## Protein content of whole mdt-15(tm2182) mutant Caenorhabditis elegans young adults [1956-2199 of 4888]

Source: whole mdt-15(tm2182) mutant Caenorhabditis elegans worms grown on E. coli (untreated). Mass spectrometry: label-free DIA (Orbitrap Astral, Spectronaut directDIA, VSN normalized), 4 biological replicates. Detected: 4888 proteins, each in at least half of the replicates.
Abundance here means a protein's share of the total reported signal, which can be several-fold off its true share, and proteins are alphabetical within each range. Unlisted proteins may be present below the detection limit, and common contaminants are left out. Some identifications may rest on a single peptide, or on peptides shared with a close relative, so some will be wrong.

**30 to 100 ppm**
gene name	protein name
acdh-11	Acyl-CoA dehydrogenase family member 11
acox-1.6	Acyl-coenzyme A oxidase
act-2	Actin-2
aipr-1	TPR_REGION domain-containing protein
akt-1	Serine/threonine-protein kinase akt-1
alh-5	Aldehyde dehydrogenase
ama-1	DNA-directed RNA polymerase II subunit RPB1
arl-1	ADP-ribosylation factor-like protein 1
arx-4	Probable actin-related protein 2/3 complex subunit 2
B0416.5	Uncharacterized protein B0416.5
B0507.8	Protein containing ALS2cr12 (ALS2CR12) signature
bre-1	GDP-mannose 4,6 dehydratase 1
bud-13	BUD13 homolog
C01G10.7	HpcH/HpaI aldolase/citrate lyase domain-containing protein
C01G10.9	Methylthioribose-1-phosphate isomerase
C01G8.1	Uncharacterized protein
C05C8.1	ATP synthase subunit s, mitochondrial
C07G1.6	Histone deacetylase HDT1
C08B11.9	Uncharacterized protein C08B11.9
C12D5.9	DUF19 domain-containing protein
C15H9.9	Protein sleepless
C18H7.11	CUB_2 domain-containing protein
C18H9.6	Uncharacterized protein C18H9.6
C24H12.4	RNA helicase
C26B9.5	Serine protease K12H4.7
C29F7.1	CHK kinase-like domain-containing protein
C29F7.2	CHK kinase-like domain-containing protein
C34E10.10	rRNA-processing protein UTP23 homolog
C35A5.8	Exportin-7
C35D10.6	NADP-dependent oxidoreductase domain-containing protein
C39B5.5	Cystatin domain-containing protein
C49A9.9	FHA domain-containing protein
cchl-1	Probable holocytochrome-c-type synthase
CELE_D1054.3	SGS domain-containing protein
CELE_D1054.8	DeHydrogenases, Short chain
CELE_E01A2.1	GCS light chain
CELE_F09E5.7	PI31_Prot_N domain-containing protein
CELE_F10E7.5	Ribosome assembly factor mrt4
CELE_F10E7.6	Uncharacterized protein
CELE_F17A9.5	NADH:flavin oxidoreductase/NADH oxidase N-terminal domain-containing protein
CELE_F32D8.12	D-lactate dehydrogenase (cytochrome)
CELE_F35E12.6	CUB-like domain-containing protein
CELE_F35F10.5	DUF19 domain-containing protein
CELE_F42A10.6	MD-2-related lipid-recognition domain-containing protein
CELE_F49C12.12	Ribonuclease kappa
CELE_F49D11.10	WD_REPEATS_REGION domain-containing protein
CELE_F55B11.2	DUF19 domain-containing protein
CELE_F55D10.4	G_PROTEIN_RECEP_F1_2 domain-containing protein
CELE_H06H21.8	CHK kinase-like domain-containing protein
CELE_H06I04.3	Putative rRNA methyltransferase
CELE_H34I24.2	CUB domain-containing protein
CELE_K02F2.5	Conserved secreted protein
CELE_K04C2.2	DNA polymerase V
CELE_M04C9.3	Pyroglutamyl-peptidase 1
CELE_R10H10.3	CUB domain-containing protein
CELE_R12C12.5	Charged multivesicular body protein 4b
CELE_T05E12.3	BTB domain-containing protein
CELE_T09A5.15	Small integral membrane protein 26
CELE_T10F2.2	Mitochondrial ornithine transporter 1
CELE_T12D8.10	BolA family protein
CELE_T16G1.7	CHK kinase-like domain-containing protein
CELE_Y116A8C.30	NADH dehydrogenase [ubiquinone] 1 alpha subcomplex subunit 12
CELE_Y16B4A.2	Carboxypeptidase
CELE_Y17G7B.3	hydroxyacylglutathione hydrolase
CELE_Y18H1A.4	Histidine phosphatase family protein
CELE_Y32F6A.5	Retinoid-inducible serine carboxypeptidase
CELE_Y39A3CL.3	C4-dicarboxylate ABC transporter
CELE_Y39A3CL.4	TLDc domain-containing protein
CELE_Y39G10AR.9	WD_REPEATS_REGION domain-containing protein
CELE_Y45G5AL.1	Late endosomal/lysosomal adaptor and MAPK and MTOR activator 1
CELE_Y48B6A.13	Diphosphomevalonate decarboxylase
CELE_Y71F9AL.12	UAE_UbL domain-containing protein
CELE_Y92H12BR.2	Chromatin target of PRMT1 protein C-terminal domain-containing protein
CELE_ZK185.3	Glycine N-acyltransferase-like protein
CELE_ZK909.3	Guanosine-3',5'-bis(diphosphate) 3'-pyrophosphohydrolase MESH1
cex-1	Calexcitin-1
clec-41	Cubilin
clec-65	C-type lectin domain-containing protein
clp-4	Calpain clp-4
clpp-1	ATP-dependent Clp protease proteolytic subunit 1, mitochondrial
cnx-1	Calnexin
col-160	Nematode cuticle collagen N-terminal domain-containing protein
col-8	Cuticle collagen 8
cpna-2	Copine family protein 2
cpx-1	Putative complexin-1
crn-2	Deoxyribonuclease TATDN1
csn-4	COP9 signalosome complex subunit 4
cyp-33c8	CYtochrome P450 family
dcap-1	mRNA-decapping enzyme 1
ddx-23	RNA helicase
ddx-52	Probable ATP-dependent RNA helicase DDX52
deps-1	P-granule-associated protein deps-1
dhfr-1	Putative dihydrofolate reductase
dhs-19	DeHydrogenases, Short chain
dis-3	Probable exosome complex exonuclease RRP44
dnj-11	DnaJ homolog subfamily C member 2
dnj-21	Mitochondrial import inner membrane translocase subunit TIM14
dnj-25	J domain-containing protein
dnj-30	J domain-containing protein
dod-23	Downstream Of DAF-16 (Regulated by DAF-16)
dss-1	Probable 26S proteasome complex subunit dss-1
dut-1	dUTP diphosphatase
ech-2	Enoyl-CoA hydratase domain-containing protein 3, mitochondrial
eea-1	EEA1
efk-1	Eukaryotic elongation factor 2 kinase
ehbp-1	EH domain-binding protein 1
eif-2bbeta	Translation initiation factor eIF2B subunit beta
eif-2bdelta	Translation initiation factor eIF2B subunit delta
ekl-1	Tudor domain-containing protein
elo-3	Putative fatty acid elongase 3
emb-4	Intron-binding protein aquarius
emc-1	ER membrane protein complex subunit 1
eppl-1	Ethanolamine-phosphate phospho-lyase homolog 1
exos-1	Exosome complex component CSL4 homolog
exos-9	Exosome complex component RRP45
F13C5.5	Uncharacterized protein F13C5.5
F21D5.5	Uncharacterized protein F21D5.5
F22B5.10	Calcium load-activated calcium channel homolog
F42A8.1	Uncharacterized protein F42A8.1
faah-1	Fatty acid amide hydrolase 1
fipp-1	Pre-mRNA 3'-end-processing factor FIP1
fkb-4	peptidylprolyl isomerase
gba-1	Putative glucosylceramidase 1
ger-1	GDP-L-fucose synthase
ges-1	Gut esterase 1
gly-8	Probable N-acetylgalactosaminyltransferase 8
golg-2	Golgin subfamily A conserved domain-containing protein
golg-4	GRIP domain-containing protein
gop-2	GPN-loop GTPase 1
gsk-3	Glycogen synthase kinase-3
gut-2	U6 snRNA-associated Sm-like protein LSm2
hipr-1	Huntington interacting protein related 1
his-24	Histone 24
hpo-40	Hypersensitive to pore-forming toxin protein 40
hrpl-1	RRM domain-containing protein
hsp-12.1	Heat-shock protein 12.1
htz-1	Histone H2A.V
hum-4	Myosin motor domain-containing protein
icln-1	Methylosome subunit pICln
immt-2	MICOS complex subunit MIC60-2
inx-12	Innexin-12
inx-13	Innexin
ipmk-1	Kinase
jhdm-1	JmjC domain-containing histone demethylation protein 1
K12H4.3	Ribosome biogenesis protein BRX1 homolog
K12H4.5	Uncharacterized protein K12H4.5
let-418	Protein let-418
lim-8	PDZ domain-containing protein
lntl-1	LIN-24 (Twenty-four) Like
lpd-2	LiPid Depleted
M142.8	Protein-lysine N-methyltransferase M142.8
math-45	MATH domain-containing protein
mbf-1	HTH cro/C1-type domain-containing protein
mcat-1	Malonyl-CoA:ACP transacylase (MAT) domain-containing protein
mct-4	MFS domain-containing protein
mdt-8	Mediator of RNA polymerase II transcription subunit 8
mec-12	Tubulin alpha-3 chain
mop-25.2	MO25-like protein 2
mpc-2	Probable mitochondrial pyruvate carrier 2
mrpl-49	Large ribosomal subunit protein mL49
mrpl-9	Large ribosomal subunit protein bL9m
mrps-17	Small ribosomal subunit protein uS17m
mrps-35	Ribosomal protein S24/S35 mitochondrial conserved domain-containing protein
mrps-9	Small ribosomal subunit protein uS9m
mthf-1	Probable methylenetetrahydrofolate reductase (NADPH)
nas-11	Zinc metalloproteinase nas-11
natc-2	N-acetyltransferase domain-containing protein
ncbp-1	Nuclear cap-binding protein subunit 1
ncx-2	Calx-beta domain-containing protein
nep-22	Neprilysin
nft-1	Nitrilase and fragile histidine triad fusion protein NitFhit
nos-3	Nanos-type domain-containing protein
npl-4.2	Nuclear protein localization protein 4 homolog 2
npp-12	BIG2 domain-containing protein
npp-14	Nuclear pore complex protein 14
nrf-5	Nose resistant to fluoxetine protein 5
nspf-2	Nematode Specific Peptide family, group F
nspg-9	DUF19 domain-containing protein
nubp-1	Cytosolic Fe-S cluster assembly factor NUBP1 homolog
nuo-6	NADH dehydrogenase [ubiquinone] 1 beta subcomplex subunit 4
nxt-1	NTF2-related export protein
oac-52	Acyl_transf_3 domain-containing protein
oma-1	CCCH-type zinc finger protein oma-1
ost-1	SPARC
panl-3	PAN2-PAN3 deadenylation complex subunit PAN3
phf-10	PHD finger protein 10
pid-3	Protein pid-3
plst-1	Calponin-homology (CH) domain-containing protein
pnn-1	Pinin/SDK/MemA protein domain-containing protein
ppk-1	PIPK domain-containing protein
prdh-1	Proline dehydrogenase 1, mitochondrial
rab-35	Ras-related protein Rab-35
rab-8	Rab8
rabn-5	FYVE-type domain-containing protein
rbd-1	RRM domain-containing protein
rbm-39	RRM domain-containing protein
rfc-3	Replication factor C subunit 3
rho-1	Ras-like GTP-binding protein rhoA
rml-3	dTDP-4-dehydrorhamnose 3,5-epimerase
rnp-5	RRM domain-containing protein
rpb-12	DNA-directed RNA polymerases I, II, and III subunit RPABC4
rpb-7	DNA-directed RNA polymerase II subunit RPB7
sel-1	S5 DRBM domain-containing protein
sel-9	Suppressor/enhancer of lin-12 protein 9
sem-5	Sex muscle abnormal protein 5
semi-1	Putative selenium-binding protein
set-26	Histone-lysine N-methyltransferase set-26
set-27	protein-histidine N-methyltransferase
sft-4	Surfeit locus protein 4 homolog
skr-3	Skp1-related protein
sna-2	Small Nuclear RNA (snRNA) Associated protein
snf-3	Sodium- and chloride-dependent betaine transporter
sph-1	MARVEL domain-containing protein
sql-1	GRIP domain-containing protein
ssp-16	Sperm-specific class P protein 16
syp-4	Synaptonemal complex protein 4
T13F2.2	Putative RNA polymerase II transcriptional coactivator
tag-96	Galactokinase
tba-9	Tubulin alpha chain
tbg-1	Tubulin gamma chain
tdp-1	Tar DNA-binding protein homolog 1
teg-4	Splicing factor 3B subunit 3
tes-1	TEStin (Human testis-derived transcript) homolog
tin-13	Mitochondrial import inner membrane translocase subunit tim-13
tin-9.1	Mitochondrial import inner membrane translocase subunit Tim9
tofu-6	Embryonic developmental protein tofu-6
tomm-22	Mitochondrial import receptor subunit TOM22 homolog
trxr-1	Thioredoxin reductase 1
ttbk-8.2	non-specific serine/threonine protein kinase
ttr-25	TransThyretin-Related family domain
ttr-35	Transthyretin-like family protein
ufd-3	Ubiquitin fusion degradation protein 3 homolog
ugt-29	Glucuronosyltransferase
ugt-47	Putative UDP-glucuronosyltransferase ugt-47
unc-94	Tropomodulin
vem-1	Protein vem-1
vha-6	V-type proton ATPase 116 kDa subunit a 3
wbp-11	WW domain-binding protein wbp-11
wdr-46	WD repeat-containing protein 46
xrn-2	5'-3' exoribonuclease 2 homolog
Y17G7B.18	Probable RNA methyltransferase Y17G7B.18
Y92H12BL.1	Threonylcarbamoyladenosine tRNA methylthiotransferase
znf-598	RING-type E3 ubiquitin transferase
zyx-1	Zyxin